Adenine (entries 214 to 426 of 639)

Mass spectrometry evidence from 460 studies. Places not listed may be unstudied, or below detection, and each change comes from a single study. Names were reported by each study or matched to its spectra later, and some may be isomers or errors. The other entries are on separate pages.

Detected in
* glioblastoma cells (Homo sapiens) | 1 study
* CAL-120 cells (Homo sapiens) | 1 study
* HCC1806 cells (Homo sapiens) | 1 study
* Hs 578T cells (Homo sapiens) | 1 study
* SUM159PT cells (Homo sapiens) | 1 study
* BT-474 cells (Homo sapiens) | 1 study
* MDA-MB-453 cells (Homo sapiens) | 1 study
* lung tumor (Homo sapiens) | 1 study
* MIA PaCa-2 cells (Homo sapiens) | 1 study
* red blood cells (Homo sapiens with Plasmodium falciparum) | 1 study
* SEM cells (Homo sapiens) | 1 study
* monocytes (Homo sapiens) | 1 study
* A375-VR cells (Homo sapiens) | 1 study
* natural killer cells (Homo sapiens) | 1 study
* IMR-90 cells (Homo sapiens) | 1 study
* A-498 cells (Homo sapiens) | 1 study
* UMRC-2 cells (Homo sapiens) | 1 study
* UMRC-6 cells (Homo sapiens) | 1 study
* clear cell renal cell carcinoma (Homo sapiens) | 1 study
* kidney (Homo sapiens) | 1 study
* lymphoblastoid cell lines (Homo sapiens) | 1 study
* neural progenitor cells (Homo sapiens) | 1 study
* iPSC-derived forebrain excitatory neurons (Homo sapiens) | 1 study
* NALM-6 cells (Homo sapiens) | 1 study
* REH cells (Homo sapiens) | 1 study
* MDS-L cells (Homo sapiens) | 1 study
* SEM cells from CNS (Homo sapiens) | 1 study
* embryo (Hordeum vulgare) | 1 study
* stomach digesta (Kyphosus) | 1 study
* foregut and midgut (Kyphosus hawaiiensis) | 1 study
* hindgut (Kyphosus hawaiiensis) | 1 study
* whole plant (Leonurus japonicus) | 1 study
* plant tissue (Lycium chinense) | 1 study
* plant tissue (Lygodium japonicum) | 1 study
* liver (Macaca fascicularis) | 1 study
* hepatic portal vein serum (Macaca fascicularis) | 1 study
* thallus (Macrocystis) | 1 study
* apple cider (Malus domestica) | 1 study
* fruit (Malus domestica) | 1 study
* pupa (Megachile rotundata) | 1 study
* cecal contents (Mesocricetus auratus) | 1 study
* juvenile (Metacarcinus magister) | 1 study
* cultured cells (Mortierella alpina) | 1 study
* hepatocytes (Mus musculus) | 1 study
* duodenum content (Mus musculus) | 1 study
* brown adipocytes (Mus musculus) | 1 study
* mouse samples (Mus musculus) | 1 study
* epididymal white adipose tissue (Mus musculus) | 1 study
* bone marrow (Mus musculus) | 1 study
* hindbrain (Mus musculus) | 1 study
* induced pluripotent stem cells (Mus musculus) | 1 study
* embryonic stem cells (Mus musculus) | 1 study
* feces (Mus musculus with Bacteroides acidifaciens) | 1 study
* feces (Mus musculus with Clostridia) | 1 study
* RAW264.7 cells (Mus musculus) | 1 study
* RAW264.7 cells (Mus musculus with murine norovirus 1) | 1 study
* nucleus accumbens (Mus musculus) | 1 study
* heart left ventricle (Mus musculus) | 1 study
* cecal contents (Mus musculus with Clostridioides difficile) | 1 study
* kidney cortex (Mus musculus) | 1 study
* soft tissue sarcoma (Mus musculus) | 1 study
* intestinal organoids (Mus musculus) | 1 study
* cecal contents (Mus musculus with Bacteroides thetaiotaomicron with Clostridium sporogenes with Escherichia coli) | 1 study
* cecal contents (Mus musculus with Bacteroides thetaiotaomicron with Clostridium sporogenes with Escherichia coli with Clostridioides difficile) | 1 study
* cecal contents (Mus musculus with Bacteroides thetaiotaomicron with Collinsella aerofaciens with Eubacterium rectale with Parabacteroides distasonis with Edwardsiella tarda) | 1 study
* cecal contents (Mus musculus with Bacteroides thetaiotaomicron with Collinsella aerofaciens with Eubacterium rectale with Parabacteroides distasonis with Edwardsiella tarda with Clostridium sporogenes) | 1 study
* cecal contents (Mus musculus with Bacteroides thetaiotaomicron) | 1 study
* cecal contents (Mus musculus with Clostridium sporogenes) | 1 study
* cecal contents (Mus musculus with Anaerostipes sp.) | 1 study
* cecal contents (Mus musculus with Citrobacter portucalensis) | 1 study
* feces (Mus musculus with Bacteroides thetaiotaomicron with Collinsella aerofaciens with Eubacterium rectale with Parabacteroides distasonis with Edwardsiella tarda) | 1 study
* feces (Mus musculus with Bacteroides thetaiotaomicron with Collinsella aerofaciens with Eubacterium rectale with Parabacteroides distasonis with Edwardsiella tarda with Clostridium sporogenes) | 1 study
* feces (Mus musculus with Bacteroides thetaiotaomicron) | 1 study
* feces (Mus musculus with Clostridium sporogenes) | 1 study
* feces (Mus musculus with Anaerostipes sp.) | 1 study
* feces (Mus musculus with Citrobacter portucalensis) | 1 study
* blood plasma (Mus musculus with Plasmodium chabaudi) | 1 study
* medulla (Mus musculus) | 1 study
* midbrain (Mus musculus) | 1 study
* olfactory bulb (Mus musculus) | 1 study
* pons (Mus musculus) | 1 study
* thalamus (Mus musculus) | 1 study
* basal ganglia (Mus musculus) | 1 study
* macrophages (Mus musculus with Homo sapiens) | 1 study
* peritoneal macrophages (Mus musculus with Homo sapiens) | 1 study
* red blood cells (Mus musculus) | 1 study
* duodenum (Mus musculus) | 1 study
* skeletal muscle (tibialis anterior) (Mus musculus) | 1 study
* skeletal muscle (upper arm) (Mus musculus) | 1 study
* 4T1 cells (Mus musculus) | 1 study
* cecum (Mus musculus with Escherichia coli) | 1 study
* hematopoietic stem and progenitor cells (Mus musculus) | 1 study
* tumor-infiltrating neutrophils (Mus musculus) | 1 study
* cecum (Mus musculus with microbial community) | 1 study
* intestinal epithelial cells (Mus musculus) | 1 study
* kidney epithelial cells (Mus musculus) | 1 study
* subcutaneous adipose tissue (Mus musculus) | 1 study
* spleen B cells (Mus musculus) | 1 study
* hypothalamus neurons (Mus musculus) | 1 study
* lung airways (Mus musculus) | 1 study
* tumor-associated myeloid cells (Mus musculus) | 1 study
* blood CD8+ T cells (Mus musculus) | 1 study
* cecal contents (Mus musculus with Eggerthella lenta) | 1 study
* large intestine contents (Mus musculus) | 1 study
* large intestine contents (Mus musculus with Eggerthella lenta) | 1 study
* small intestine contents (Mus musculus with Eggerthella lenta) | 1 study
* cortex (Mus musculus) | 1 study
* dorsal vagal complex (Mus musculus) | 1 study
* choroid plexus (Mus musculus) | 1 study
* dorsal root ganglion (Mus musculus) | 1 study
* cultured kidney cells (Mus musculus) | 1 study
* HY19636 cells (Mus musculus) | 1 study
* small intestine (Mus musculus) | 1 study
* colon mucosa (Mus musculus) | 1 study
* CAR-T cells (Mus musculus) | 1 study
* bladder (Mus musculus) | 1 study
* pancreas (Mus musculus) | 1 study
* thymus (Mus musculus) | 1 study
* tongue (Mus musculus) | 1 study
* stomach contents (Mus musculus) | 1 study
* proximal small intestine contents (Mus musculus) | 1 study
* mid small intestine contents (Mus musculus) | 1 study
* distal small intestine contents (Mus musculus) | 1 study
* amygdala (Mus musculus) | 1 study
* bone marrow-derived macrophages (Mus musculus with Escherichia coli) | 1 study
* extensor digitorum longus muscle (Mus musculus) | 1 study
* soleus muscle (Mus musculus) | 1 study
* lung tumor-derived cell lines (Mus musculus) | 1 study
* MPNST cell lines (Mus musculus) | 1 study
* 3T3-L1 cells (Mus musculus) | 1 study
* natural killer cells (Mus musculus) | 1 study
* CD4+ T cells (Mus musculus) | 1 study
* portal vein plasma (Mus musculus) | 1 study
* T cells (Mus musculus) | 1 study
* splenic Tfh cells (Mus musculus) | 1 study
* plant tissue (Oenanthe javanica) | 1 study
* skeletal muscle (Oryctolagus cuniculus) | 1 study
* sake (Oryza sativa) | 1 study
* mixed tissues (Oryza sativa) | 1 study
* flag leaf (Oryza sativa) | 1 study
* leaf (Oryza sativa) | 1 study
* rumen fluid (Ovis aries) | 1 study
* leaf (Panicum maximum) | 1 study
* plant tissue (Perilla frutescens) | 1 study
* fruit (Persea americana) | 1 study
* plant tissue (Persicaria chinensis) | 1 study
* cultured cells (Phaeodactylum tricornutum) | 1 study
* fruit (Phoenix dactylifera) | 1 study
* plant tissue (Phyllostachys edulis) | 1 study
* plant tissue (Pinellia ternata) | 1 study
* plant tissue (Platycodon grandiflorus) | 1 study
* cultured cells (Porphyromonas gingivalis) | 1 study
* cultured cells (Prochlorococcus marinus) | 1 study
* cultured cells (Prochlorococcus marinus with Prochlorococcus phage P-SSP7) | 1 study
* plant tissue (Prunus persica) | 1 study
* cultured cells (Pseudomonas aeruginosa) | 1 study
* several tissues (Raphanus sativus) | 1 study
* feces (Rattus norvegicus) | 1 study
* cecal contents (Rattus norvegicus) | 1 study
* hypothalamus (Rattus norvegicus) | 1 study
* brain (Rattus norvegicus) | 1 study
* retina (Rattus norvegicus) | 1 study
* blood serum (Rattus norvegicus) | 1 study
* esophageal epithelium (Rattus norvegicus) | 1 study
* gastrocnemius muscle (Rattus norvegicus) | 1 study
* white adipose tissue (Rattus norvegicus) | 1 study
* cerebral cortex (Rattus norvegicus) | 1 study
* INS-1 832/13 cells (Rattus norvegicus) | 1 study
* plant tissue (Rhynchosia volubilis) | 1 study
* plant tissue (Rosa multiflora) | 1 study
* plant tissue (Rostellularia procumbens) | 1 study
* mixed tissues (Sagittaria trifolia) | 1 study
* cultured cells (Salmonella enterica subsp. enterica serovar Typhimurium) | 1 study
* plant tissue (Schisandra chinensis) | 1 study
* plant tissue (Scutellaria barbata) | 1 study
* plant tissue (Sedum alfredii) | 1 study
* plant tissue (Selaginella moellendorffii) | 1 study
* cultured cells (Sinorhizobium meliloti) | 1 study
* plant tissue (Solanum nigrum) | 1 study
* tuber (Solanum tuberosum) | 1 study
* plant tissue (Stachyurus yunnanensis) | 1 study
* cultured cells (Staphylococcus aureus) | 1 study
* plant tissue (Stemona japonica) | 1 study
* cultured cells (Streptococcus gordonii) | 1 study
* cultured cells (Streptococcus mutans) | 1 study
* cultured cells (Streptococcus oralis) | 1 study
* feces (Sus scrofa) | 1 study
* feces (Sus scrofa with Escherichia coli) | 1 study
* liver (Sus scrofa) | 1 study
* chocolate (Theobroma cacao) | 1 study
* herb (Thymus vulgaris) | 1 study
* cultured cells (Toxoplasma gondii) | 1 study
* several tissues (Triticum aestivum) | 1 study
* wheat gluten food (Triticum aestivum) | 1 study
* flag leaf (Triticum aestivum) | 1 study
* cultured cells (Trypanosoma brucei brucei) | 1 study
* cultured cells (Vibrio cholerae) | 1 study
* seed (Vigna unguiculata) | 1 study
* tadpole (Xenopus tropicalis) | 1 study
* tail (Xenopus tropicalis) | 1 study
* whole tadpole (Xenopus tropicalis) | 1 study
* silage (Zea mays) | 1 study
* endosperm (Zea mays) | 1 study
* gut (microbial community with Mus musculus) | 1 study
* small intestine contents (microbial community with Mus musculus) | 1 study
* cecal contents (microbial community with Mus musculus) | 1 study
* vinegar (microbial community) | 1 study
* stromatolite mat (microbial community) | 1 study
* dental plaque (microbial community with Homo sapiens) | 1 study
* cecal microbiota (microbial community) | 1 study
* open ocean surface seawater (microbial community) | 1 study
* feces (microbial community with Canis lupus familiaris) | 1 study
* lake water (microbial community) | 1 study